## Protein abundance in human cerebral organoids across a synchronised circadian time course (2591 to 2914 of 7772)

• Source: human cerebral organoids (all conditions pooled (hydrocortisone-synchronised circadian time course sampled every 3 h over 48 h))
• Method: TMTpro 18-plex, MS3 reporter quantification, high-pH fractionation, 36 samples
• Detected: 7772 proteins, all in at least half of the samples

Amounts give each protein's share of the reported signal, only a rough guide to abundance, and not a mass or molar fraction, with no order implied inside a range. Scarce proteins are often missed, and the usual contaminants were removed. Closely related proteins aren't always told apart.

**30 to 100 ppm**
• Alanyl-tRNA editing protein Aarsd1 (AARSD1)
• Acyl-CoA-binding domain-containing protein 7 (ACBD7)
• Actin-like protein 6B (ACTL6B)
• Proteasomal ubiquitin receptor ADRM1 (ADRM1)
• Arf-GAP with GTPase, ANK repeat and PH domain-containing protein 3 (AGAP3)
• Acylglycerol kinase, mitochondrial (AGK)
• Adenosylhomocysteinase 3 (AHCYL2)
• RNA demethylase ALKBH5 (ALKBH5)
• Alsin (ALS2)
• Angiopoietin-related protein 4 (ANGPTL4)
• Methylthioribulose-1-phosphate dehydratase (APIP)
• Apolipoprotein L2 (APOL2)
• RNA helicase aquarius (AQR)
• ADP-ribosylation factor 6 (ARF6)
• Arginine and glutamate-rich protein 1 (ARGLU1)
• Rho GTPase-activating protein 12 (ARHGAP12)
• Rho guanine nucleotide exchange factor 12 (ARHGEF12)
• Rho guanine nucleotide exchange factor 18 (ARHGEF18)
• Armadillo repeat-containing protein 8 (ARMC8)
• Actin-related protein 2/3 complex subunit 1B (ARPC1B)
• Arylsulfatase A (ARSA)
• Arf-GAP with SH3 domain, ANK repeat and PH domain-containing protein 1 (ASAP1)
• Arf-GAP with SH3 domain, ANK repeat and PH domain-containing protein 2 (ASAP2)
• Set1/Ash2 histone methyltransferase complex subunit ASH2 (ASH2L)
• ATP synthase F(1) complex subunit epsilon, mitochondrial (ATP5F1E/ATP5F1EP2)
• ATP synthase F(0) complex subunit e, mitochondrial (ATP5ME)
• Renin receptor (ATP6AP2)
• V-type proton ATPase subunit G 1 (ATP6V1G1)
• V-type proton ATPase subunit G 2 (ATP6V1G2)
• Phospholipid-transporting ATPase IA (ATP8A1)
• BRCA2 and CDKN1A-interacting protein (BCCIP)
• Ribosome biogenesis protein BOP1 (BOP1)
• BRI3-binding protein (BRI3BP)
• Protein BRICK1 (BRK1)
• TATA-binding protein-associated factor 172 (BTAF1)
• Protein BUD31 homolog (BUD31)
• Complement C1q tumor necrosis factor-related protein 5 (C1QTNF5)
• Carbonic anhydrase 14 (CA14)
• Calcium channel flower homolog (CACFD1)
• Cell adhesion molecule 4 (CADM4)
• Calbindin (CALB1)
• Calretinin (CALB2)
• CaM kinase-like vesicle-associated protein (CAMKV)
• Calpain-5 (CAPN5)
• Vacuolar fusion protein CCZ1 homolog (CCZ1/CCZ1B)
• CD276 antigen (CD276)
• CD44 antigen (CD44)
• CD59 glycoprotein (CD59)
• Cdc42 effector protein 4 (CDC42EP4)
• Cyclin-dependent kinase 2 (CDK2)
• Centromere protein V-like protein 3 (CENPVL3/CENPVL2/CENPVL1)
• Centrosomal protein of 162 kDa (CEP162)
• Craniofacial development protein 1 (CFDP1)
• Probable cytosolic iron-sulfur protein assembly protein CIAO1 (CIAO1)
• Anamorsin (CIAPIN1)
• Cold-inducible RNA-binding protein (CIRBP)
• Chloride channel CLIC-like protein 1 (CLCC1)
• H(+)/Cl(-) exchange transporter 6 (CLCN6)
• Bis(monoacylglycero)phosphate synthase CLN5 (CLN5)
• Methylosome subunit pICln (CLNS1A)
• Conserved oligomeric Golgi complex subunit 1 (COG1)
• Conserved oligomeric Golgi complex subunit 7 (COG7)
• Collagen alpha-2(I) chain (COL1A2)
• Collagen alpha-1(III) chain (COL3A1)
• COMM domain-containing protein 6 (COMMD6)
• COMM domain-containing protein 8 (COMMD8)
• Carboxypeptidase D (CPD)
• Cleavage and polyadenylation specificity factor subunit 7 (CPSF7)
• Protein cereblon (CRBN)
• Spliceosome-associated protein CWC27 homolog (CWC27)
• Netrin receptor DCC (DCC)
• DCN1-like protein 1 (DCUN1D1)
• Dehydrogenase/reductase SDR family member 11 (DHRS11)
• ATP-dependent RNA helicase DHX29 (DHX29)
• Disco-interacting protein 2 homolog C (DIP2C)
• DnaJ homolog subfamily A member 3, mitochondrial (DNAJA3)
• DnaJ homolog subfamily C member 5 (DNAJC5)
• DnaJ homolog subfamily C member 9 (DNAJC9)
• DNA (cytosine-5)-methyltransferase 3A (DNMT3A)
• Dipeptidyl peptidase 9 (DPP9)
• Dual specificity tyrosine-phosphorylation-regulated kinase 1A (DYRK1A)
• Epidermal growth factor-like protein 6 (EGFL6)
• Egl nine homolog 1 (EGLN1)
• eIF-2-alpha kinase GCN2 (EIF2AK4)
• Translation initiation factor eIF2B subunit epsilon (EIF2B5)
• ELMO domain-containing protein 2 (ELMOD2)
• EMILIN-1 (EMILIN1)
• EMILIN-3 (EMILIN3)
• Ephrin type-A receptor 4 (EPHA4)
• Endoplasmic reticulum lectin 1 (ERLEC1)
• Extended synaptotagmin-2 (ESYT2)
• Exosome complex component CSL4 (EXOSC1)
• FAS-associated death domain protein (FADD)
• FAS-associated factor 1 (FAF1)
• Fumarylacetoacetase (FAH)
• Protein FAM114A2 (FAM114A2)
• Constitutive coactivator of peroxisome proliferator-activated receptor gamma (FAM120B)
• Constitutive coactivator of PPAR-gamma-like protein 2 (FAM120C)
• Protocadherin Fat 1 (FAT1)
• Protocadherin Fat 4 (FAT4)
• Mitochondrial fission 1 protein (FIS1)
• Peptidyl-prolyl cis-trans isomerase FKBP7 (FKBP7)
• Protein farnesyltransferase/geranylgeranyltransferase type-1 subunit alpha (FNTA)
• Ferritin light chain (FTL)
• Plasma alpha-L-fucosidase (FUCA2)
• RNA-binding protein FXR2 (FXR2)
• Galactose-1-phosphate uridylyltransferase (GALT)
• Transcriptional repressor p66-beta (GATAD2B)
• Golgi-associated plant pathogenesis-related protein 1 (GLIPR2)
• Glutaredoxin-1 (GLRX)
• Bifunctional UDP-N-acetylglucosamine 2-epimerase/N-acetylmannosamine kinase (GNE)
• Guanine nucleotide-binding protein G(I)/G(S)/G(O) subunit gamma-5 (GNG5)
• Golgin subfamily A member 4 (GOLGA4)
• Golgin subfamily A member 7 (GOLGA7)
• Transmembrane glycoprotein NMB (GPNMB)
• Golgi pH regulator B (GPR89B/GPR89A)
• Probable glutathione peroxidase 8 (GPX8)
• Glutathione S-transferase A4 (GSTA4)
• General transcription factor 3C polypeptide 1 (GTF3C1)
• General transcription factor 3C polypeptide 3 (GTF3C3)
• General transcription factor 3C polypeptide 5 (GTF3C5)
• PTB domain-containing engulfment adapter protein 1 (GULP1)
• E3 ubiquitin-protein ligase HECTD1 (HECTD1)
• High mobility group protein HMGI-C (HMGA2)
• Hsp70-binding protein 1 (HSPBP1)
• Huntingtin (HTT)
• Inverted formin-2 (INF2)
• Probable E3 ubiquitin-protein ligase IRF2BPL (IRF2BPL)
• T-cell immunomodulatory protein (ITFG1)
• Influenza virus NS1A-binding protein (IVNS1ABP)
• Jupiter microtubule associated homolog 2 (JPT2)
• Kelch repeat and BTB domain-containing protein 6 (KBTBD6)
• Alpha-ketoglutarate dehydrogenase component 4 (KGD4)
• KH domain-containing, RNA-binding, signal transduction-associated protein 3 (KHDRBS3)
• Importin subunit alpha-4 (KPNA3)
• GTPase KRas (KRAS)
• Ribosomal biogenesis protein LAS1L (LAS1L)
• LIM and calponin homology domains-containing protein 1 (LIMCH1)
• VIP36-like protein (LMAN2L)
• U6 snRNA-associated Sm-like protein LSm3 (LSM3)
• Acyl-protein thioesterase 1 (LYPLA1)
• Cation-dependent mannose-6-phosphate receptor (M6PR)
• Epididymis-specific alpha-mannosidase (MAN2B2)
• Dual specificity mitogen-activated protein kinase kinase 4 (MAP2K4)
• Mitogen-activated protein kinase kinase kinase kinase 5 (MAP4K5)
• Matrilin-4 (MATN4)
• Membrane-bound acylglycerophosphatidylinositol O-acyltransferase MBOAT7 (MBOAT7)
• Cell surface glycoprotein MUC18 (MCAM)
• Malonyl-CoA-acyl carrier protein transacylase, mitochondrial (MCAT)
• Mini-chromosome maintenance complex-binding protein (MCMBP)
• Magnesium-dependent phosphatase 1 (MDP1)
• Mediator of RNA polymerase II transcription subunit 17 (MED17)
• Methionine aminopeptidase 2 (METAP2)
• Methyltransferase-like 26 (METTL26)
• Microfibrillar-associated protein 1 (MFAP1)
• [F-actin]-monooxygenase MICAL3 (MICAL3)
• MICOS complex subunit MIC13 (MICOS13)
• Malonyl-CoA decarboxylase, mitochondrial (MLYCD)
• Protein MON2 homolog (MON2)
• ATPase MORC2 (MORC2)
• Large ribosomal subunit protein mL44 (MRPL44)
• Methylenetetrahydrofolate reductase (NADPH) (MTHFR)
• Phosphatidylinositol-3-phosphate phosphatase MTMR1 (MTMR1)
• Mevalonate kinase (MVK)
• E3 ubiquitin-protein ligase MYCBP2 (MYCBP2)
• Neuron navigator 1 (NAV1)
• Neurochondrin (NCDN)
• NADH dehydrogenase [ubiquinone] 1 alpha subcomplex subunit 12 (NDUFA12)
• NADH dehydrogenase [ubiquinone] 1 alpha subcomplex assembly factor 2 (NDUFAF2)
• NADH dehydrogenase [ubiquinone] 1 alpha subcomplex assembly factor 4 (NDUFAF4)
• Nectin-2 (NECTIN2)
• Negative elongation factor A (NELFA)
• Neurofascin (NFASC)
• Nuclear factor 1 A-type (NFIA)
• Peptide-N(4)-(N-acetyl-beta-glucosaminyl)asparagine amidase (NGLY1)
• NHL repeat-containing protein 3 (NHLRC3)
• Nucleoside diphosphate kinase A (NME1)
• Glycylpeptide N-tetradecanoyltransferase 2 (NMT2)
• Nucleolar protein 6 (NOL6)
• Nucleoplasmin-3 (NPM3)
• Nuclear receptor subfamily 2 group C member 2 (NR2C2)
• COUP transcription factor 2 (NR2F2)
• Cytosolic 5'-nucleotidase 3A (NT5C3A)
• Cytosolic Fe-S cluster assembly factor NUBP2 (NUBP2)
• NudC domain-containing protein 1 (NUDCD1)
• Oxidized purine nucleoside triphosphate hydrolase (NUDT1)
• NAD-capped RNA hydrolase NUDT12 (NUDT12)
• Nucleoporin p58/p45 (NUP58)
• Opioid growth factor receptor (OGFR)
• Serine/threonine-protein kinase PAK 4 (PAK4)
• Poly(A) polymerase alpha (PAPOLA)
• Partitioning defective 3 homolog (PARD3)
• Alpha-parvin (PARVA)
• Protein PAT1 homolog 1 (PATL1)
• Protein PAXX (PAXX)
• PDZ domain-containing protein 11 (PDZD11)
• Xaa-Pro dipeptidase (PEPD)
• Peroxisomal membrane protein 11B (PEX11B)
• Peroxisomal targeting signal 1 receptor (PEX5)
• Phosphorylase b kinase regulatory subunit beta (PHKB)
• GPI-anchor transamidase (PIGK)
• GPI-anchor transamidase component PIGS (PIGS)
• Phosphatidylinositol 4-phosphate 3-kinase C2 domain-containing subunit alpha (PIK3C2A)
• Peptidyl-prolyl cis-trans isomerase NIMA-interacting 4 (PIN4)
• Phosphatidylinositol 4-phosphate 5-kinase type-1 gamma (PIP5K1C)
• Cytoplasmic phosphatidylinositol transfer protein 1 (PITPNC1)
• Membrane-associated phosphatidylinositol transfer protein 1 (PITPNM1)
• Serine/threonine-protein kinase N1 (PKN1)
• Plexin-A2 (PLXNA2)
• Calcium-independent phospholipase A2-gamma (PNPLA8)
• Podocalyxin (PODXL)
• Serine/threonine-protein phosphatase 2A 56 kDa regulatory subunit epsilon isoform (PPP2R5E)
• Protein arginine N-methyltransferase 2 (PRMT2)
• Pre-mRNA-processing factor 39 (PRPF39)
• Exopolyphosphatase PRUNE1 (PRUNE1)
• Pseudouridine-5'-phosphatase (PUDP)
• Pumilio homolog 3 (PUM3)
• Paxillin (PXN)
• Pyrroline-5-carboxylate reductase 3 (PYCR3)
• Partner of Y14 and mago (PYM1)
• Ras-related protein Rab-10 (RAB10)
• Ras-related protein Rab-4A (RAB4A)
• Ras-related protein Rap-2c (RAP2C)
• RNA-binding protein 33 (RBM33)
• Rabenosyn-5 (RBSN)
• Retinol dehydrogenase 13 (RDH13)
• Replication factor C subunit 2 (RFC2)
• Replication factor C subunit 4 (RFC4)
• Replication factor C subunit 5 (RFC5)
• Rho-related GTP-binding protein RhoG (RHOG)
• E3 ubiquitin-protein ligase BRE1A (RNF20)
• RING finger protein 214 (RNF214)
• Regulation of nuclear pre-mRNA domain-containing protein 1A (RPRD1A)
• Ribosomal RNA processing protein 1 homolog B (RRP1B)
• Small COPII coat GTPase SAR1B (SAR1B)
• Thialysine N-epsilon-acetyltransferase (SAT2)
• SR-related and CTD-associated factor 8 (SCAF8)
• Protein SCAI (SCAI)
• Secretory carrier-associated membrane protein 2 (SCAMP2)
• Transcriptional repressor scratch 2 (SCRT2)
• Stromal cell-derived factor 2 (SDF2)
• Epimerase family protein SDR39U1 (SDR39U1)
• Semaphorin-3C (SEMA3C)
• N-sulphoglucosamine sulphohydrolase (SGSH)
• SH3 and PX domain-containing protein 2A (SH3PXD2A)
• SH3 and PX domain-containing protein 2B (SH3PXD2B)
• Sigma non-opioid intracellular receptor 1 (SIGMAR1)
• NAD-dependent protein deacetylase sirtuin-3, mitochondrial (SIRT3)
• Solute carrier family 2, facilitated glucose transporter member 3 (SLC2A3/SLC2A14)
• SLC35A4 upstream open reading frame protein (SLC35A4)
• Adenosine 3'-phospho 5'-phosphosulfate transporter 1 (SLC35B2)
• Zinc transporter ZIP6 (SLC39A6)
• Anion exchange protein 2 (SLC4A2)
• Electroneutral sodium bicarbonate exchanger 1 (SLC4A8)
• Sodium- and chloride-dependent creatine transporter 1 (SLC6A8)
• Sodium/hydrogen exchanger 6 (SLC9A6)
• SWI/SNF-related matrix-associated actin-dependent regulator of chromatin subfamily B member 1 (SMARCB1)
• Small integral membrane protein 20 (SMIM20)
• Sphingomyelin phosphodiesterase 4 (SMPD4)
• Histone-lysine N-methyltransferase SMYD3 (SMYD3)
• Synaptosomal-associated protein 29 (SNAP29)
• Spartin (SPART)
• SPATS2-like protein (SPATS2L)
• Sequestosome-1 (SQSTM1)
• Cohesin subunit SA-1 (STAG1)
• Double-stranded RNA-binding protein Staufen homolog 1 (STAU1)
• Striatin (STRN)
• Small ubiquitin-related modifier 2 (SUMO2)
• Synaptic vesicle glycoprotein 2A (SV2A)
• Switch-associated protein 70 (SWAP70)
• Transcription initiation factor TFIID subunit 7 (TAF7)
• Threonine--tRNA ligase 2, cytoplasmic (TARS3)
• TBC1 domain family member 10B (TBC1D10B)
• TBC1 domain family member 13 (TBC1D13)
• Tubulin-specific chaperone C (TBCC)
• Serine/threonine-protein kinase TBK1 (TBK1)
• Transcription elongation factor A protein-like 4 (TCEAL4)
• Ribosome quality control complex subunit TCF25 (TCF25)
• Tudor domain-containing protein 3 (TDRD3)
• Teneurin-3 (TENM3)
• Transforming growth factor-beta-induced protein ig-h3 (TGFBI)
• Transforming growth factor-beta receptor-associated protein 1 (TGFBRAP1)
• Thy-1 membrane glycoprotein (THY1)
• Rho guanine nucleotide exchange factor TIAM2 (TIAM2)
• Transducin-like enhancer protein 3 (TLE3)
• Transmembrane protein 106B (TMEM106B)
• Protein O-mannosyl-transferase TMTC3 (TMTC3)
• Mitochondrial import receptor subunit TOM5 homolog (TOMM5)
• Tumor protein D53 (TPD52L1)
• E3 ubiquitin-protein ligase TRIM32 (TRIM32)
• Tubulin alpha-1C chain (TUBA1C)
• Tubulin alpha-4A chain (TUBA4A)
• Gamma-tubulin complex component 2 (TUBGCP2)
• Dolichyl-diphosphooligosaccharide--protein glycosyltransferase subunit TUSC3 (TUSC3)
• Thioredoxin domain-containing protein 9 (TXNDC9)
• Splicing factor U2AF 65 kDa subunit (U2AF2)
• Ubiquitin-like modifier-activating enzyme 5 (UBA5)
• Ubiquitin-conjugating enzyme E2 D2 (UBE2D2)
• Ubiquitin conjugation factor E4 B (UBE4B)
• Ubiquitin carboxyl-terminal hydrolase isozyme L3 (UCHL3)
• Ufm1-specific protease 2 (UFSP2)
• Cytochrome b-c1 complex subunit 6, mitochondrial (UQCRH)
• Uroporphyrinogen decarboxylase (UROD)
• Ubiquitin carboxyl-terminal hydrolase 8 (USP8)
• Vasodilator-stimulated phosphoprotein (VASP)
• Guanine nucleotide exchange factor VAV2 (VAV2)
• Very low-density lipoprotein receptor (VLDLR)
• Intermembrane lipid transfer protein VPS13C (VPS13C)
• VPS35 endosomal protein-sorting factor-like (VPS35L)
• Vacuolar protein-sorting-associated protein 36 (VPS36)
• Vacuolar protein sorting-associated protein 51 homolog (VPS51)
• Vacuolar protein sorting-associated protein 52 homolog (VPS52)
• Ribosome biogenesis protein WDR12 (WDR12)
• WD repeat-containing protein 43 (WDR43)
• Protein Wnt-7b (WNT7B)
• Transcriptional coactivator YAP1 (YAP1)
• YTH domain-containing family protein 2 (YTHDF2)
• Zinc finger CCCH domain-containing protein 15 (ZC3H15)
• Zinc finger CCCH domain-containing protein 18 (ZC3H18)
• Zinc finger CCCH domain-containing protein 4 (ZC3H4)
• CAAX prenyl protease 1 homolog (ZMPSTE24)
• MYND-type zinc finger-containing chromatin reader ZMYND8 (ZMYND8)
• Zinc finger protein 462 (ZNF462)
• Zinc finger Ran-binding domain-containing protein 2 (ZRANB2)